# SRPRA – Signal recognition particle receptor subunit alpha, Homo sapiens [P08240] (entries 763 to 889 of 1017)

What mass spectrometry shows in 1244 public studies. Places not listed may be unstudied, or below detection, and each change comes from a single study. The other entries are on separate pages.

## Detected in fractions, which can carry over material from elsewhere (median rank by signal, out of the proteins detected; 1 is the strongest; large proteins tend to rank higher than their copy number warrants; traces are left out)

- Ewing sarcoma xenograft tumors, plasma membrane (Homo sapiens with Mus musculus)  #490 of 1800 (1 study)
- HL-60 cells, nucleus  #500 of 1900 (1 study)
- HCT116 cells, nucleus  #690 of 3500 (3 studies, 680 to 890)
- K562 cells, lysosomal insoluble fraction  #700 of 3600 (1 study)
- ARPE-19 cells, early endosomes  #630 of 2600 (1 study)
- HCT116 cells, membranes  #620 of 2400 (1 study)
- iPSC-derived cardiac fibroblast matrix, decellularized extracellular matrix  #980 of 5700 (1 study)
- A549 cells, late endosomes (Homo sapiens with Influenza A virus)  #1100 of 7200 (1 study)
- L363 cells, cell surface  #720 of 3000 (1 study)
- engineered vascular tissue, soluble extract  #1200 of 8100 (1 study)
- trophectoderm stem cells, nanovesicles  #610 of 2100 (1 study)
- MOLM-13 cells, mitochondria  #620 of 2100 (1 study)
- HEK293 cells, polysome fractions 9-10  #730 of 2900 (1 study)
- K562 cells, mitochondria soluble fraction  #640 of 2200 (1 study)
- ARH-77 cells, cell surface  #720 of 2500 (1 study)
- MDA-MB-231 cells, membranes  #960 of 4300 (1 study)
- HAP1 cells, mitochondria  #770 of 2700 (1 study)
- P493-6 cells, membranes  #770 of 2700 (1 study)
- MDA-MB-231 cells, nucleus  #1000 of 4600 (1 study)
- SH-SY5Y cells, plasma membrane  #1000 of 4600 (1 study)
- neuroblastoma xenograft, plasma membrane  #1100 of 4400 (1 study)
- SK-N-AS cells, plasma membrane  #1100 of 4400 (1 study)
- SU-DHL-5 cells, chromatin  #990 of 3400 (1 study)
- LNCaP cells, extracellular vesicles  #1100 of 3800 (1 study)
- HEK293T cells, extracellular vesicles  #1100 of 4200 (1 study)
- NBL-S cells, plasma membrane  #1300 of 4800 (1 study)
- NB-EBC1 cells, plasma membrane  #1400 of 5000 (1 study)
- HEK293F cells, cytoplasm  #1500 of 5700 (1 study)

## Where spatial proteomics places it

- endoplasmic reticulum  U2OS cells, Flp-In 293 cells, MRC-5 cells, HFFF2 cells, HEK293 cells, SGBS adipocytes, THP-1 cells, iNeurons, CFBE41o- cells, A549 cells

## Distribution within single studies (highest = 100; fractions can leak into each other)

- thyroid cancer cells 100, pleura cancer cell lines 80, central nervous system cancer cell lines 71, stomach cancer cell lines 68, down to prostate cancer cell lines 36
- SK-BR-3 cells 100, BT-549 cells 64, HCC1937 cells 60, HCC1187 cells 57, down to HCC1954 cells 40
- SUM149PT cells 100, T47D cells 97, BT-20 cells 91, MDA-MB-157 cells 64, down to HCC1419 cells 42
- SUM185PE cells 100, MDA-MB-468 cells 85, MDA-MB-231 cells 82, HCC2157 cells 71, down to MDA-MB-453 cells 50
- hepatocytes 100, liver sinusoidal endothelial cells 25, hepatic stellate cells 25, Kupffer cells 12
- foreskin fibroblasts 100, embryoid bodies 42, induced pluripotent stem cells 39
- HT-29 cells 100, RKO cells 56, induced pluripotent stem cells 44
- foreskin fibroblasts 100, embryonic stem cells 52, embryoid bodies 49
- foreskin fibroblasts 100, embryonic stem cells 53, embryoid bodies 52
- EBV B lymphoblastoid cells cell surface 100, TOM-1 cells cell surface 94, BEL-1 cells cell surface 51, KOPN-8 cells cell surface 44, down to REH cells cell surface 14
- Mono-Mac-6 cells 100, PLB-985 cells 93, THP-1 cells 91, ME-1 cells 75, down to RS4;11 cells 22
- RPMI-7951 cells 100, A375 cells 77, SK-MEL-1 cells 73, G-361 cells 70, down to SH-4 cells 26
- ALL-PO cells 100, CCRF-SB cells 89, COG-LL-356h cells 87, SEM cells 83, down to DND-41 cells 36
- SU.86.86 cells 100, KYSE-270 cells 48, COR-L24 cells 46, TT cells 44
- MKN cells 100, HFE cells 47, NUGC cells 45
- iPSC-derived endothelial cells 100, HUVEC 67, induced pluripotent stem cells 41
- fractions of trophectoderm stem cells: nanovesicles 100, whole 74, extracellular vesicles 13
- CAL-33 cells 100, SK-N-AS cells 71, HEK293T cells 53, Jurkat cells 37
- RPE1 cells 100, HCT116 cells 56, U2OS cells 48, HEK293T cells 41
- PLC/PRF/5 cells 100, HLF cells 66, HLE cells 63, SNU-182 cells 57, down to PH5CH hepatocytes 19
- SK-MEL-147 cells 100, BLM cells 91, SK-MEL-2 cells 89, A431 cells 82, down to Jurkat cells 16
- SW1990 cells 100, AsPC-1 cells 87, Panc 10.05 cells 80, PANC-1 cells 69, down to MIA PaCa-2 cells 36
- PLC/PRF/5 cells 100, HLF cells 66, HLE cells 63, SNU-182 cells 57, down to PH5CH-LTm cells 16
- astrocytes 100, GIN28 cells 95, GIN8 cells 43, GIN31 cells 40
- JHOC-5 cells 100, ES-2 cells 87, A2780 cells 86, KURAMOCHI cells 83, down to OVSAHO cells 26
- fractions of HEK293T cells: REEP5-positive ER membrane vesicles 100, microsomes 15, whole 5
- fractions of HEK293T cells: SEC61b-positive ER membrane vesicles 100, microsomes 19, whole 8

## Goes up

- influenza A virus infection (18 h) vs mock [human A549 cells]: 1.6-fold (n=3)
- EBV infection (2 days) vs uninfected [primary B cells isolated from human peripheral blood and cultured]: 1.9-fold (n=3)
- EBV infection (4 days) vs uninfected [primary B cells isolated from human peripheral blood and cultured]: 2-fold (n=3)
- EBV infection (7 days) vs uninfected [primary B cells isolated from human peripheral blood and cultured]: 1.8-fold (n=3)
- EBV infection (14 days) vs uninfected [primary B cells isolated from human peripheral blood and cultured]: 1.8-fold (n=3)
- EBV infection (28 days) vs uninfected [primary B cells isolated from human peripheral blood and cultured]: 1.7-fold (n=3)
- ARDS vs healthy control [sorted CD14++CD16- classical blood monocytes of adults]: 2-fold (n=4)
- triple-negative breast tumor vs matched adjacent non-tumor tissue [surgically resected breast tissue from patients with triple-negative breast cancer]: 1.5-fold (n=9)
- RS-35d (20 µM, 24 h) vs DMSO vehicle [human BxPC-3 pancreatic ductal adenocarcinoma cells]: 1.6-fold (n=3)
- anti-CD3/CD28 activation (12 h) vs unstimulated [human CD4+ T cells isolated from peripheral blood]: 2.8-fold (n=3)
- anti-CD3/CD28 activation with IL-2 (24 h) vs unstimulated [human CD8+ T cells isolated from peripheral blood]: 4.6-fold (n=3)
- 96 h after BCR stimulation vs before stimulation [primary chronic lymphocytic leukemia B cells from peripheral blood of patients, cultured ex vivo]: 2-fold (n=6)
- colon tumour vs non-tumour mucosa [extracellular vesicles isolated from the interstitium of human colon tissue]: 1.9-fold (n=10)
- colorectal adenocarcinoma vs matched benign colonic mucosa [colorectal adenocarcinoma tissue of colorectal cancer patients vs colonic mucosa of colorectal cancer patients]: 1.6-fold (n=15)
- doxycycline-induced anti-PRSS35 shRNA vs anti-PRSS35 shRNA without doxycycline (DMSO) [extracellular matrix purified from cultured human dermal fibroblasts with inducible shRNA, treated with sorbitol]: 3.3-fold (n=3)
- chronic heat stress 39 °C for 4 days vs 37 °C, wild type [human HEK293T cells]: 1.5-fold (n=3)
- 50 µM mitragynine (24 h) vs DMSO vehicle [human HT-29 colorectal adenocarcinoma cells]: 1.8-fold (n=5)
- dengue virus 2 infection vs mock, in empty-vector control cells [human Huh7.5 hepatoma cells transduced with lentivirus]: 1.8-fold (n=5)
- JC polyomavirus infection (day 28) vs mock infection [small extracellular vesicles from the supernatant of human iPSC-derived astrocytes]: 2.1-fold (n=4)
- day 60 vs day 5 of maturation, wild type [human iPSC-derived cardiomyocytes]: 3.1-fold (n=3)
- day 60 vs day 5 of maturation, cTnC D65A mutant [human iPSC-derived cardiomyocytes]: 2.2-fold (n=3)
- iPSC-derived endothelial cells (day 21) vs undifferentiated iPSCs [human iPSC-derived endothelial cells vs human induced pluripotent stem cells]: 2.4-fold (n=3)
- day 4 of differentiation vs day 0 iPSCs [human Ff-I01 iPSCs differentiated into hepatocyte-like cells in 2D culture]: 2.1-fold (n=2)
- day 7 of differentiation vs day 0 iPSCs [human Ff-I01 iPSCs differentiated into hepatocyte-like cells in 2D culture]: 2-fold (n=3)
- day 9 of differentiation vs day 0 iPSCs [human Ff-I01 iPSCs differentiated into hepatocyte-like cells in 2D culture]: 1.7-fold (n=3)
- day 11 of differentiation vs day 0 iPSCs [human Ff-I01 iPSCs differentiated into hepatocyte-like cells in 2D culture]: 2.1-fold (n=3); this study has 3 more such comparisons
- chronic BRAF-inhibitor resistant vs parental, both DMSO-treated [human K029A melanoma cells]: 3.5-fold (n=3)
- hepatocellular carcinoma vs intrahepatic cholangiocarcinoma on normal liver [fresh-frozen tumour tissue from patients with liver or bile duct cancers]: 2.2-fold (n=6)
- compound T (48 h) vs DMSO [human LNCaP cells]: 1.5-fold (n=3)
- TGF-β1 vs untreated [human LX-2 hepatic stellate cell line lysates]: 1.5-fold (n=6)
- M1 macrophages vs monocytes [monocyte-derived myeloid cells from healthy human blood donors vs monocytes from healthy human blood donors]: 1.8-fold (n=3)
- stimulation (anti-CD3/CD28, IL-12, IL-18, 18 h) vs IL-2 only [IL-2 expanded human MAIT cells isolated from blood and cultured]: 1.5-fold (n=4)
- TGF-β1 (10 days) vs untreated [human MCF10A cells]: 1.6-fold (n=2)
- FGF2 (24 h) vs control [human MCF-7 breast cancer cells]: 1.7-fold (n=3)
- FGF4 (24 h) vs control [human MCF-7 breast cancer cells]: 1.8-fold (n=3)
- long-term estrogen-deprived (LTED) vs parental, both serum-starved and unstimulated [human MCF7 breast cancer cells]: 1.6-fold (n=3)
- MDA-MB-231 triple-negative breast cancer cells vs non-tumorigenic MCF-10A cells [human MDA-MB-231 breast cancer cells vs human MCF-10A breast epithelial cells]: 1.7-fold (n=9)
- PRLX-93936 (500 nM, 10 h) vs DMSO [human PANC-1 pancreatic cancer cells]: 1.5-fold (n=3)
- JWJ-01-306 (5 days) vs DMSO [human pancreatic ductal adenocarcinoma cells]: 1.7-fold (n=3)
- compound T (48 h) vs DMSO [human PC3 cells]: 1.6-fold (n=3)
- β-boswellic acid (50 µM, 48 h) vs untreated [human PC-3 prostate cancer cells]: 1.5-fold (n=3)
- 10 µM TBBPA vs DMSO (8 days) [in vitro differentiated human SGBS adipocytes]: 2.2-fold (n=4)
- 10 µM TCBPA vs DMSO (8 days) [in vitro differentiated human SGBS adipocytes]: 1.6-fold (n=4)
- retinoic acid in 10% FBS for 6 days vs undifferentiated [human SH-SY5Y neuroblastoma cells]: 3.8-fold (n=3)
- retinoic acid then retinoic acid plus TPA in 10% FBS for 6 days vs undifferentiated [human SH-SY5Y neuroblastoma cells]: 4.8-fold (n=3)
- retinoic acid in 3% FBS for 6 days vs undifferentiated [human SH-SY5Y neuroblastoma cells]: 2.7-fold (n=3)
- retinoic acid then retinoic acid plus TPA in 3% FBS for 6 days vs undifferentiated [human SH-SY5Y neuroblastoma cells]: 2.8-fold (n=3)
- KSR1 knockout vs parental [human SK-MEL-239 BRAF V600E melanoma cells]: 1.9-fold (n=3)
- hypoxia vs normoxia, both at pH 6.4 [human SW1222 colorectal cancer cells]: 1.7-fold (n=3)
- acidic pH 6.4 vs pH 7.4, both in hypoxia [human SW1222 colorectal cancer cells]: 1.6-fold (n=3)
- chronic vs acute stimulation at day 6 [in vitro stimulated primary human T cells]: 1.6-fold (n=3)
- chronic vs acute stimulation at day 8 [in vitro stimulated primary human T cells]: 1.9-fold (n=3)
- CPSF6 knockdown vs non-silencing control, both at 39 °C [human U-2 OS osteosarcoma cells]: 1.5-fold (n=4)
- TNF plus Smac mimetic plus IDN-6556 (7 h) vs untreated [culture supernatant of human U937 cells]: quantified only in necroptosis 7h (n=4)
- IDN-6556 added to TNF plus Smac mimetic (7 h) [culture supernatant of human U937 cells]: 2.5-fold (n=4)
- 1 nM R1881 for 14 h vs DMSO [human VCaP prostate cancer cells after 2 days in hormone-deprived medium]: 1.5-fold (n=3)
- 1 nM R1881 for 28 h vs DMSO [human VCaP prostate cancer cells after 2 days in hormone-deprived medium]: 2.1-fold (n=3)

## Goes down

- thalidomide-degrader-resistant vs parental [human A1847 ovarian cancer cells]: 1.5-fold (n=4)
- Torin vs DMSO [cultured human cells (FamC set)]: 1.5-fold (n=4)
- 14 days of differentiation (PBS) vs undifferentiated [human neural stem cells differentiated in culture for 14 days vs human neural stem cells in culture]: 2-fold (n=3)
- 120 days of differentiation vs undifferentiated stem cells [human neocortex-derived neuroepithelial stem cell cultures]: 2.3-fold (n=2)
- miR-497-5p mimic vs negative control mimic [human DLD-1 colorectal cancer cells]: 1.8-fold (n=3)
- neoplastic parenchyma vs histologically healthy acinar parenchyma [microdissected parenchymal regions of pancreas from pancreatic ductal adenocarcinoma patients]: 2.9-fold (n=9)
- hydrocortisone (2.75 µM, 48 h) vs vehicle [human H1944 lung adenocarcinoma cells grown after hormone deprivation]: 1.6-fold (n=3)
- miR-497-5p mimic vs negative control mimic [human HCT116 colorectal cancer cells]: 1.7-fold (n=3)
- hypoxia (1% O2, 1 week) vs normoxia (21% O2) [human HEK293 wild-type cells]: 1.6-fold (n=3)
- NDUFS2 knockout vs wild type [human HEK293T cells]: 1.5-fold (n=3)
- LYSET knockout vs wild type [lysosomes purified from human HEK293T cells]: 1.7-fold (n=3)
- Inflachromene (5 days) vs untreated [proliferative early-passage human IMR90 lung fibroblasts]: 1.6-fold (n=3)
- day 8 vs day 0 of neuronal differentiation [H9 human embryonic stem cells differentiating into induced neurons by NGN2 induction]: 1.5-fold (n=2)
- day 10 vs day 0 of neuronal differentiation [H9 human embryonic stem cells differentiating into induced neurons by NGN2 induction]: 1.5-fold (n=2)